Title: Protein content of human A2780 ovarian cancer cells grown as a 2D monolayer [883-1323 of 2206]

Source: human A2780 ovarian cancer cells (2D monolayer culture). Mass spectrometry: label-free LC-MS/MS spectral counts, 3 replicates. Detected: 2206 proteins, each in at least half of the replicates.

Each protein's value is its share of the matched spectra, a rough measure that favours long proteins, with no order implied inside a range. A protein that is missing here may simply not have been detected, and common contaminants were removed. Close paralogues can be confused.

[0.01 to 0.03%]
- Alanyl-tRNA editing protein Aarsd1 (AARSD1)
- ATP-binding cassette sub-family E member 1 (ABCE1)
- ATP-binding cassette sub-family F member 1 (ABCF1)
- Putative protein-lysine deacylase ABHD14B (ABHD14B)
- Abl interactor 1 (ABI1)
- Abl interactor 2 (ABI2)
- 3-ketoacyl-CoA thiolase, peroxisomal (ACAA1)
- Acetyl-CoA acetyltransferase, cytosolic (ACAT2)
- Cytoplasmic aconitate hydratase (ACO1)
- Acyl-coenzyme A thioesterase 13 (ACOT13)
- Long-chain-fatty-acid--CoA ligase 4 (ACSL4/ACSL3)
- Actinin alpha 2 (ACTN2)
- Alpha-actinin-3 (ACTN3)
- Double-stranded RNA-specific adenosine deaminase (ADAR)
- Adenosine kinase (ADK)
- Arf-GAP domain and FG repeat-containing protein 1 (AGFG1)
- Axin interactor, dorsalization-associated protein (AIDA)
- Aminoacyl tRNA synthase complex-interacting multifunctional protein 2 (AIMP2)
- A-kinase anchor protein 12 (AKAP12)
- Acidic leucine-rich nuclear phosphoprotein 32 family member B (ANP32B)
- Acidic leucine-rich nuclear phosphoprotein 32 family member E (ANP32E)
- Annexin A1 (ANXA1)
- Annexin A7 (ANXA7)
- AP-2 complex subunit alpha-1 (AP2A1)
- AP complex subunit beta (AP2B1)
- Apoptosis inhibitor 5 (API5)
- Apolipoprotein E (APOE)
- Coatomer subunit delta (ARCN1)
- Rho GTPase-activating protein 17 (ARHGAP17)
- Actin-related protein 2/3 complex subunit 2 (ARPC2)
- Actin-related protein 2/3 complex subunit 4 (ARPC4)
- Tether containing UBX domain for GLUT4 (ASPSCR1)
- Copper transport protein ATOX1 (ATOX1)
- ATP synthase F(0) complex subunit e, mitochondrial (ATP5ME)
- ATP synthase peripheral stalk subunit b, mitochondrial (ATP5PB)
- V-type proton ATPase subunit E 1 (ATP6V1E1/ATP6V1E2)
- Ataxin 2 (ATXN2)
- Beta-2-microglobulin (B2M)
- BPTF-associated chromatin complex component 1 (BACC1)
- BAG family molecular chaperone regulator 3 (BAG3)
- 2-oxoisovalerate dehydrogenase subunit alpha, mitochondrial (BCKDHA)
- Myc box-dependent-interacting protein 1 (BIN1/AMPH/BIN2)
- Bleomycin hydrolase (BLMH)
- 3'(2'),5'-bisphosphate nucleotidase 1 (BPNT1)
- Basigin (BSG)
- Transcription factor BTF3 homolog 4 (BTF3L4)
- UPF0449 protein C19orf25 (C19orf25)
- Uncharacterized protein C1orf198 (C1orf198)
- Calcium-regulated heat-stable protein 1 (CARHSP1)
- Cysteine--tRNA ligase, cytoplasmic (CARS1)
- Chromobox protein homolog 1 (CBX1)
- Coiled-coil domain-containing protein 124 (CCDC124)
- Coiled-coil domain-containing protein 50 (CCDC50)
- Hsp90 co-chaperone Cdc37 (CDC37)
- Parafibromin (CDC73)
- CUGBP Elav-like family member 2 (CELF2)
- Centrosomal protein 170 (CEP170)
- Complement factor H (CFH)
- Coiled-coil-helix-coiled-coil-helix domain-containing protein 10, mitochondrial (CHCHD10)
- Putative coiled-coil-helix-coiled-coil-helix domain-containing protein CHCHD2P9, mitochondrial (CHCHD2P9/CHCHD2)
- Chromatin target of PRMT1 protein (CHTOP)
- Anamorsin (CIAPIN1)
- Cyclin-dependent kinases regulatory subunit 1 (CKS1B)
- Clathrin light chain A (CLTA)
- COX assembly mitochondrial protein homolog (CMC1)
- Collagen alpha-2(V) chain (COL5A2)
- Coatomer subunit gamma-2 (COPG2/COPG1)
- COP9 signalosome complex subunit 5 (COPS5)
- Coatomer subunit zeta (COPZ1)
- Coronin (CORO1C)
- Cytochrome c oxidase subunit 6C (COX6C)
- Copine-1 (CPNE1)
- Oxygen-dependent coproporphyrinogen-III oxidase, mitochondrial (CPOX)
- Cleavage and polyadenylation specific factor 7 (CPSF7)
- Carnitine O-palmitoyltransferase 2, mitochondrial (CPT2)
- Cellular retinoic acid-binding protein 2 (CRABP2)
- Cystatin-B (CSTB)
- Spliceosome-associated protein CWC15 homolog (CWC15)
- Cytochrome c1, heme protein, mitochondrial (CYC1)
- Small ribosomal subunit protein mS29 (DAP3)
- Acyl-CoA-binding protein (DBI)
- Lipoamide acyltransferase component of branched-chain alpha-keto acid dehydrogenase complex, mitochondrial (DBT)
- mRNA-decapping enzyme 1A (DCP1A)
- Dynactin subunit 5 (DCTN5)
- N(G),N(G)-dimethylarginine dimethylaminohydrolase 1 (DDAH1)
- DNA damage-binding protein 1 (DDB1)
- Protein DDI1 homolog 2 (DDI2)
- Dolichyl-diphosphooligosaccharide--protein glycosyltransferase 48 kDa subunit (DDOST)
- ATP-dependent RNA helicase DDX19B (DDX19B)
- Probable ATP-dependent RNA helicase DDX6 (DDX6)
- 2,4-dienoyl-CoA reductase [(3E)-enoyl-CoA-producing], mitochondrial (DECR1)
- ATP-dependent RNA helicase DHX15 (DHX15)
- Dystrophin (DMD)
- DnaJ homolog subfamily B member 11 (DNAJB11)
- DnaJ homolog subfamily C member 11 (DNAJC11)
- DnaJ homolog subfamily C member 17 (DNAJC17)
- DnaJ homolog subfamily C member 2 (DNAJC2)
- Deoxyribonuclease-2-alpha (DNASE2)
- Dual specificity protein phosphatase 3 (DUSP3)
- Cytoplasmic dynein 1 light intermediate chain 1 (DYNC1LI1)
- Dynein light chain roadblock-type 2 (DYNLRB2/DYNLRB1)
- Enhancer of mRNA decapping 3 (EDC3)
- Endothelial differentiation-related factor 1 (EDF1)
- Eukaryotic translation elongation factor 1 epsilon-1 (EEF1E1)
- 116 kDa U5 small nuclear ribonucleoprotein component (EFTUD2)
- Interferon-induced, double-stranded RNA-activated protein kinase (EIF2AK2)
- Eukaryotic translation initiation factor 2D (EIF2D)
- Eukaryotic translation initiation factor 3 subunit D (EIF3D)
- Eukaryotic translation initiation factor 3 subunit L (EIF3L)
- Eukaryotic translation initiation factor 3 subunit M (EIF3M)
- Eukaryotic translation initiation factor 4 gamma 1 (EIF4G1)
- Eukaryotic translation initiation factor 5 (EIF5)
- Eukaryotic translation initiation factor 6 (EIF6)
- Elongin-C (ELOC)
- Gamma-enolase (ENO2)
- Transcription and mRNA export factor ENY2 (ENY2)
- Epsin-1 (EPN1)
- Epidermal growth factor receptor substrate 15-like 1 (EPS15L1)
- ERO1-like protein alpha (ERO1A)
- Persulfide dioxygenase ETHE1, mitochondrial (ETHE1)
- Exosome complex component CSL4 (EXOSC1)
- Fumarylacetoacetase (FAH)
- Protein FAM98B (FAM98B/FAM98A)
- Four and a half LIM domains protein 3 (FHL3)
- Peptidyl-prolyl cis-trans isomerase FKBP5 (FKBP5)
- FAD synthase (FLAD1)
- Filamin-C (FLNC)
- FLYWCH-type zinc finger-containing protein 1 (FLYWCH1/FLYWCH2)
- Ferritin heavy chain (FTH1)
- Alpha-ketoglutarate-dependent dioxygenase FTO (FTO)
- RNA-binding protein FXR1 (FXR1)
- G3BP stress granule assembly factor 2 (G3BP2)
- Glucose-6-phosphate 1-dehydrogenase (G6PD)
- Galactokinase (GALK1)
- Glutamine amidotransferase-like class 1 domain-containing protein 1 (GATD1)
- Guanylate-binding protein 1 (GBP1/GBP2/GBP3)
- Rab GDP dissociation inhibitor alpha (GDI1)
- Golgi apparatus protein 1 (GLG1)
- Glutaredoxin-related protein 5, mitochondrial (GLRX5)
- Mannose-1-phosphate guanylyltransferase regulatory subunit alpha (GMPPA)
- G protein subunit beta 2 (GNB2)
- Golgi phosphoprotein 3 (GOLPH3)
- G-patch domain and KOW motifs-containing protein (GPKOW)
- Eukaryotic peptide chain release factor GTP-binding subunit ERF3A (GSPT1)
- Glutathione S-transferase kappa 1 (GSTK1)
- Glutathione S-transferase omega-1 (GSTO1)
- Transcription initiation factor IIE subunit beta (GTF2E2)
- General transcription factor IIF subunit 2 (GTF2F2)
- GTP-binding protein 4 (GTPBP4)
- Histone H1.10 (H1-10)
- Hydroxyacylglutathione hydrolase, mitochondrial (HAGH)
- Histone acetyltransferase type B catalytic subunit (HAT1)
- Histone deacetylase 1 (HDAC1)
- Hepatoma-derived growth factor-related protein 2 (HDGFL2)
- Haloacid dehalogenase-like hydrolase domain-containing 5 (HDHD5)
- HLA class I histocompatibility antigen, B alpha chain (HLA-B)
- High mobility group protein B3 (HMGB3)
- Hydroxymethylglutaryl-CoA lyase, mitochondrial (HMGCL)
- High mobility group nucleosome-binding domain-containing protein 5 (HMGN5)
- heme oxygenase (biliverdin-producing) (HMOX2)
- Heterogeneous nuclear ribonucleoprotein H2 (HNRNPH2)
- Heterogeneous nuclear ribonucleoprotein L-like (HNRNPLL)
- Hydroxysteroid dehydrogenase-like protein 2 (HSDL2)
- Heat shock 70 kDa protein 4L (HSPA4L)
- Hsp70-binding protein 1 (HSPBP1)
- Isocitrate dehydrogenase [NAD] subunit alpha, mitochondrial (IDH3A)
- Isocitrate dehydrogenase [NAD] subunit beta, mitochondrial (IDH3B)
- Isocitrate dehydrogenase [NAD] subunit gamma, mitochondrial (IDH3G)
- Cation-independent mannose-6-phosphate receptor (IGF2R)
- Protein Red (IK)
- Integrin-linked kinase-associated serine/threonine phosphatase 2C (ILKAP)
- Lithium-sensitive myo-inositol monophosphatase A1 (IMPA1)
- Iron-sulfur cluster assembly enzyme ISCU (ISCU)
- Kinesin light chain 2 (KLC2)
- Importin subunit alpha-1 (KPNA2)
- Importin subunit alpha-4 (KPNA3)
- Laminin subunit beta-2 (LAMB2)
- Lysosome-associated membrane glycoprotein 1 (LAMP1)
- Lysosome-associated membrane glycoprotein 2 (LAMP2)
- LIM and SH3 domain protein 1 (LASP1)
- Protein lin-28 homolog A (LIN28A)
- Protein lin-28 homolog B (LIN28B)
- Alpha-2-macroglobulin receptor-associated protein (LRPAP1)
- Leucine-rich repeat flightless-interacting protein 1 (LRRFIP1)
- U6 snRNA-associated Sm-like protein LSm2 (LSM2)
- U6 snRNA-associated Sm-like protein LSm7 (LSM7)
- Leukotriene A-4 hydrolase (LTA4H)
- Putative RNA-binding protein Luc7-like 1 (LUC7L)
- Acyl-protein thioesterase 2 (LYPLA2)
- Protein LZIC (LZIC)
- Mitotic spindle assembly checkpoint protein MAD1 (MAD1L1)
- Mitogen-activated protein kinase 1 (MAPK1)
- S-adenosylmethionine synthase isoform type-2 (MAT2A)
- Methionine adenosyltransferase 2 subunit beta (MAT2B)
- Methyl-CpG-binding domain protein 3 (MBD3)
- Muscleblind-like protein 2 (MBNL2)
- DNA replication licensing factor MCM6 (MCM6)
- Mapk-regulated corepressor-interacting protein 1 (MCRIP1)
- Magnesium-dependent phosphatase 1 (MDP1)
- Putative homeobox protein Meis3-like 1 (MEIS3P1)
- Mesoderm-specific transcript homolog protein (MEST)
- Microfibrillar-associated protein 1 (MFAP1)
- MICOS complex subunit MIC13 (MICOS13)
- Protein AF1q (MLLT11)
- MOB-like protein phocein (MOB4)
- Large ribosomal subunit protein uL14m (MRPL14)
- Large ribosomal subunit protein bL17m (MRPL17)
- Large ribosomal subunit protein mL37 (MRPL37)
- Large ribosomal subunit protein mL41 (MRPL41)
- Large ribosomal subunit protein mL46 (MRPL46)
- Large ribosomal subunit protein mL49 (MRPL49)
- Large ribosomal subunit protein mL50 (MRPL50)
- Small ribosomal subunit protein uS17m (MRPS17)
- Small ribosomal subunit protein mS40 (MRPS18B)
- Small ribosomal subunit protein mS22 (MRPS22)
- Small ribosomal subunit protein mS23 (MRPS23)
- Small ribosomal subunit protein bS1m (MRPS28)
- Small ribosomal subunit protein mS34 (MRPS34)
- Ribosome-recycling factor, mitochondrial (MRRF)
- DNA mismatch repair protein Msh2 (MSH2)
- N-alpha-acetyltransferase 10 (NAA10/NAA11)
- NEDD8-activating enzyme E1 regulatory subunit (NAE1)
- Asparagine--tRNA ligase, cytoplasmic (NARS1)
- NADH dehydrogenase [ubiquinone] 1 alpha subcomplex subunit 2 (NDUFA2)
- NADH dehydrogenase [ubiquinone] 1 beta subcomplex subunit 10 (NDUFB10)
- NADH dehydrogenase [ubiquinone] 1 beta subcomplex subunit 4 (NDUFB4)
- NADH dehydrogenase [ubiquinone] iron-sulfur protein 3, mitochondrial (NDUFS3)
- NADH dehydrogenase [ubiquinone] iron-sulfur protein 5 (NDUFS5)
- NADH dehydrogenase [ubiquinone] iron-sulfur protein 6, mitochondrial (NDUFS6)
- NADH dehydrogenase [ubiquinone] iron-sulfur protein 8, mitochondrial (NDUFS8)
- Negative elongation factor A (NELFA)
- Neudesin (NENF)
- Na(+)/H(+) exchange regulatory cofactor NHE-RF1 (NHERF1)
- H/ACA ribonucleoprotein complex subunit 2 (NHP2)
- Deaminated glutathione amidase (NIT1)
- Nucleolar protein 16 (NOP16)
- Puromycin-sensitive aminopeptidase-like protein (NPEPPSL1)
- Nuclear protein localization protein 4 homolog (NPLOC4)
- Nucleoplasmin-3 (NPM3)
- NAD(P)H dehydrogenase [quinone] 1 (NQO1)
- 5'(3')-deoxyribonucleotidase, cytosolic type (NT5C)
- Cytosolic Fe-S cluster assembly factor NUBP1 (NUBP1)
- Cytosolic Fe-S cluster assembly factor NUBP2 (NUBP2)
- U8 snoRNA-decapping enzyme (NUDT16/NUDT16L1)
- ADP-ribose pyrophosphatase, mitochondrial (NUDT9)
- FMR1-interacting protein NUFIP2 (NUFIP2)
- Nuclear pore complex protein Nup214 (NUP214)
- Nucleoporin NUP35 (NUP35)
- Nucleoporin Nup43 (NUP43)
- Nuclear pore complex protein Nup98-Nup96 (NUP98)
- Opioid growth factor receptor (OGFR)
- Deubiquitinase OTUD6B (OTUD6B)
- Prolyl 3-hydroxylase 1 (P3H1)
- Prolyl 3-hydroxylase 3 (P3H3)
- Polyadenylate-binding protein 2 (PABPN1)
- RNA polymerase II-associated factor 1 homolog (PAF1)
- Bifunctional 3'-phosphoadenosine 5'-phosphosulfate synthase 1 (PAPSS1/PAPSS2)
- PRKC apoptosis WT1 regulator protein (PAWR)
- Protein PBDC1 (PBDC1)
- Protein-L-isoaspartate O-methyltransferase (PCMT1)
- Astrocytic phosphoprotein PEA-15 (PEA15)
- Peroxisomal biogenesis factor 19 (PEX19)
- Prefoldin subunit 1 (PFDN1)
- Prefoldin subunit 4 (PFDN4)
- ATP-dependent 6-phosphofructokinase, muscle type (PFKM)
- Phosphoglucomutase-1 (PGM1)
- PHD finger-like domain-containing protein 5A (PHF5A)
- Pirin (PIR)
- 5'-3' exonuclease PLD3 (PLD3)
- Pyridoxal phosphate homeostasis protein (PLPBP)
- Mitochondrial-processing peptidase subunit alpha (PMPCA)
- Phosphomevalonate kinase (PMVK)
- Polynucleotide kinase 3'-phosphatase (PNKP)
- Pyridoxine-5'-phosphate oxidase (PNPO)
- Polyribonucleotide nucleotidyltransferase 1, mitochondrial (PNPT1)
- GDP-fucose protein O-fucosyltransferase 1 (POFUT1)
- DNA polymerase delta subunit 3 (POLD3)
- DNA-directed RNA polymerase II subunit RPB3 (POLR2C)
- DNA-directed RNA polymerase II subunit RPB4 (POLR2D)
- DNA-directed RNA polymerase II subunit RPB9 (POLR2I)
- POU domain, class 2, transcription factor 2 (POU2F2)
- Peptidyl-prolyl cis-trans isomerase H (PPIH)
- Peptidyl-prolyl cis-trans isomerase-like 3 (PPIL3)
- Protein phosphatase 1 regulatory subunit 14B (PPP1R14B)
- Protein phosphatase 1 regulatory subunit 7 (PPP1R7)
- Serine/threonine-protein phosphatase 2A 55 kDa regulatory subunit B alpha isoform (PPP2R2A/PPP2R2B/PPP2R2D)
- Protein arginine N-methyltransferase 1 (PRMT1)
- U4/U6 small nuclear ribonucleoprotein Prp31 (PRPF31)
- Ribose-phosphate pyrophosphokinase 1 (PRPS1)
- Phosphoribosyl pyrophosphate synthase-associated protein 2 (PRPSAP2)
- Protein PRRC1 (PRRC1)
- Protein PRRC2A (PRRC2A)
- Proteasome subunit alpha type-3 (PSMA3)
- Proteasome subunit beta type-2 (PSMB2)
- Proteasome subunit beta type-6 (PSMB6)
- Proteasome subunit beta type-9 (PSMB9)
- 26S proteasome non-ATPase regulatory subunit 12 (PSMD12)
- 26S proteasome non-ATPase regulatory subunit 13 (PSMD13)
- 26S proteasome non-ATPase regulatory subunit 5 (PSMD5)
- 26S proteasome non-ATPase regulatory subunit 9 (PSMD9)
- Phosphoserine phosphatase (PSPH)
- Prostaglandin reductase 1 (PTGR1)
- Tyrosine-protein phosphatase non-receptor type 11 (PTPN11)
- Transcriptional activator protein Pur-alpha (PURA)
- Pseudouridylate synthase 1 homolog (PUS1)
- Paxillin (PXN)
- Pyrroline-5-carboxylate reductase 1, mitochondrial (PYCR1/PYCR2)
- Protein preY, mitochondrial (PYURF)
- Glutaminyl-tRNA synthetase 1 (QARS1)
- KH domain-containing RNA-binding protein QKI (QKI)
- Nicotinate-nucleotide pyrophosphorylase [carboxylating] (QPRT)
- Ras-related protein Rab-2A (RAB2A/RAB2B)
- RAB5B, member RAS oncogene family (RAB5B)
- Ras-related protein Rab-7a (RAB7A)
- UV excision repair protein RAD23 homolog A (RAD23A)
- mRNA export factor RAE1 (RAE1)
- Ran-binding protein 3 (RANBP3)
- Ran GTPase-activating protein 1 (RANGAP1)
- RAP1B, member of RAS oncogene family (RAP1B)
- Arginine--tRNA ligase, cytoplasmic (RARS1)
- Histone-binding protein RBBP7 (RBBP7)
- RNA-binding protein 10 (RBM10)
- Splicing factor 45 (RBM17)
- Pre-mRNA-splicing factor RBM22 (RBM22)
- RNA-binding protein 27 (RBM27)
- RNA-binding protein 42 (RBM42)
- RNA-binding protein with multiple splicing (RBPMS)
- Retinol dehydrogenase 13 (RDH13)
- Replication factor C subunit 4 (RFC4)
- Ribonuclease H2 subunit A (RNASEH2A)
- Ribonuclease H2 subunit C (RNASEH2C)
- E3 ubiquitin-protein ligase RNF181 (RNF181)
- RING finger protein 214 (RNF214)
- RNA-binding protein RO60 (RO60)
- Replication protein A 14 kDa subunit (RPA3)
- RNA polymerase II-associated protein 3 (RPAP3)
- Ribulose-phosphate 3-epimerase-like protein 1 (RPEL1)
- Large ribosomal subunit protein eL19 (RPL19)
- Ribosomal protein L26 (RPL26)
- Large ribosomal subunit protein uL15 (RPL27A)
- Large ribosomal subunit protein eL31 (RPL31)
- Large ribosomal subunit protein eL33 (RPL35A)
- Large ribosomal subunit protein eL36 (RPL36)
- Putative ribosomal protein eL43-like (RPL37AP8/RPL37A)
- Large ribosomal subunit protein eL6 (RPL6)
- Ribonuclease P protein subunit p30 (RPP30)
- Regulation of nuclear pre-mRNA domain-containing protein 1A (RPRD1A)
- Small ribosomal subunit protein uS4 (RPS9)
- Ribosome-binding protein 1 (RRBP1)
- Scaffold attachment factor B1 (SAFB)
- Sal-like protein 4 (SALL4)
- SAM and HD domain containing deoxynucleoside triphosphate triphosphohydrolase 1 (SAMHD1)
- Serine--tRNA ligase, mitochondrial (SARS2)
- Sec1 family domain-containing protein 1 (SCFD1)
- Selenocysteine lyase (SCLY)
- Short coiled-coil protein (SCOC)
- Secernin-1 (SCRN1)
- Stromal cell-derived factor 2-like protein 1 (SDF2L1)
- Succinate dehydrogenase [ubiquinone] iron-sulfur subunit, mitochondrial (SDHB)
- Serine dehydratase-like (SDSL)
- Protein transport protein Sec31A (SEC31A)
- Splicing factor 3A subunit 3 (SF3A3)
- Splicing factor 3B subunit 1 (SF3B1)
- Sideroflexin-1 (SFXN1)
- SH3 domain-binding glutamic acid-rich-like protein 3 (SH3BGRL3)
- Endophilin-B1 (SH3GLB1)
- Serine hydroxymethyltransferase, cytosolic (SHMT1)
- S-phase kinase-associated protein 1 (SKP1)
- SLAIN motif-containing protein 2 (SLAIN2)
- Amino acid transporter heavy chain SLC3A2 (SLC3A2)
- Kanadaptin (SLC4A1AP)
- Survival of motor neuron-related-splicing factor 30 (SMNDC1)
- U5 small nuclear ribonucleoprotein 40 kDa protein (SNRNP40)
- U1 small nuclear ribonucleoprotein 70 kDa (SNRNP70)
- Small nuclear ribonucleoprotein E (SNRPE)
- NHP2-like protein 1 (SNU13)
- Sorting nexin-2 (SNX2)
- Sorting nexin-5 (SNX5)
- Spastin (SPAST)
- Steroid receptor RNA activator 1 (SRA1)
- Signal recognition particle 19 kDa protein (SRP19)
- Signal recognition particle subunit SRP54 (SRP54)
- Signal recognition particle subunit SRP68 (SRP68)
- Signal recognition particle 9 kDa protein (SRP9)
- Serine racemase (SRR)
- Serine/arginine-rich splicing factor 10 (SRSF10)
- Serine/arginine-rich splicing factor 11 (SRSF11)
- Serine/arginine-rich splicing factor 5 (SRSF5)
- Serine/arginine-rich splicing factor 6 (SRSF6)
- Serine/arginine-rich splicing factor 7 (SRSF7)
- Translocon-associated protein subunit alpha (SSR1)
- Double-stranded RNA-binding protein Staufen homolog 1 (STAU1)
- Striatin-4 (STRN4)
- Succinate--CoA ligase [GDP-forming] subunit beta, mitochondrial (SUCLG2)
- SURP and G-patch domain-containing protein 1 (SUGP1)
- Tubulin-folding cofactor B (TBCB)
- Tubulin-specific chaperone E (TBCE)
- Transcription elongation regulator 1 (TCERG1)
- Telomeric repeat-binding factor 2-interacting protein 1 (TERF2IP)
- Testin (TES)
- THO complex subunit 6 (THOC6)
- Nucleolysin TIAR (TIAL1)
- Mitochondrial import inner membrane translocase subunit Tim9 (TIMM9)
- 182 kDa tankyrase-1-binding protein (TNKS1BP1)
- Transportin-2 (TNPO2/TNPO1)
- Quinone oxidoreductase PIG3 (TP53I3)
- Tropomyosin 1 (Alpha), isoform CRA_f (TPM1)
- Tripeptidyl-peptidase 1 (TPP1)
- EKC/KEOPS complex subunit TPRKB (TPRKB)
- Transformer-2 protein homolog alpha (TRA2A)
- Trafficking protein particle complex subunit 6B (TRAPPC6B)
- E3 ubiquitin/ISG15 ligase TRIM25 (TRIM25)
- Telomerase RNA component interacting RNase (TRIR)
- tRNA methyltransferase 10 homolog C (TRMT10C)
- Multifunctional methyltransferase subunit TRM112-like protein (TRMT112)
- Pseudouridylate synthase TRUB1 (TRUB1)
- Tubulin alpha-3C chain (TUBA3C/TUBA3D/TUBA3E/…)
- Tubulin beta-8 chain (TUBB8)
- Tubulin gamma-1 chain (TUBG1/TUBG2)
- Splicing factor U2AF 35 kDa subunit (U2AF1/U2AF1L4)
- Ubiquitin-associated protein 2 (UBAP2)
- Ubiquitin-conjugating enzyme E2 G1 (UBE2G1)
- Ubiquitin-like protein 4A (UBL4A)
- Ubiquitin-like protein 7 (UBL7)
- Ubiquilin-2 (UBQLN2)
- Ubiquitin recognition factor in ER-associated degradation protein 1 (UFD1)
- Ubiquitin-fold modifier 1 (UFM1)
- Uridine 5'-monophosphate synthase (UMPS)
- Regulator of nonsense transcripts 1 (UPF1)
- Non-selective voltage-gated ion channel VDAC3 (VDAC3)
- Vacuolar protein sorting-associated protein 35 (VPS35)
- Vacuolar protein sorting-associated protein 4B (VPS4B/FIGNL1)
- Actin-binding protein WASF2 (WASF2)
- Xaa-Pro aminopeptidase 1 (XPNPEP1)
- YTH domain-containing family protein 2 (YTHDF2)
- Zinc finger CCCH domain-containing protein 14 (ZC3H14)
- BUB3-interacting and GLEBS motif-containing protein ZNF207 (ZNF207)
- DBIRD complex subunit ZNF326 (ZNF326)
- Zinc finger protein 428 (ZNF428)
- Cytoplasmic 60S subunit biogenesis factor ZNF622 (ZNF622)
- Zinc finger Ran-binding domain-containing protein 2 (ZRANB2)